## DMRT1 (Doublesex- and mab-3-related transcription factor 1), Homo sapiens

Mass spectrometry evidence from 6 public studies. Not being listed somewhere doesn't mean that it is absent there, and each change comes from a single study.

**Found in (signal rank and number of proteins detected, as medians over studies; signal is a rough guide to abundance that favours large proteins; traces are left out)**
* COR-L24 cells — #2900 of 8500 (1 study)
* testis — #3900 of 5700 (1 study)
* HEK293 cells — #7300 of 11000 (1 study)

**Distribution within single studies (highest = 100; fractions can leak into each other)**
* CCRF-SB cells 100, P12-ICHIKAWA cells 19, CCRF-CEM cells 14, MOLT-3 cells 12, down to P30-OHKUBO cells 10
* COR-L24 cells 100

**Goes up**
* 5 µM FRB44 vs untreated [patient-derived GNS166 glioma stem cells cultured as adherent neural stem cell cultures]: quantified only in FRB44 (n=4)
* 5 µM FRB56 vs untreated [patient-derived GNS166 glioma stem cells cultured as adherent neural stem cell cultures]: quantified only in FRB56 (n=4)

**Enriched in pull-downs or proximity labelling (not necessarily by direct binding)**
* NS2A BioID vs negative control [BioID proximity-labelled proteins from human T-REx HEK293 cells]: 7× (n=3)
* NS4B BioID vs negative control [BioID proximity-labelled proteins from human T-REx HEK293 cells]: 5.6× (n=4)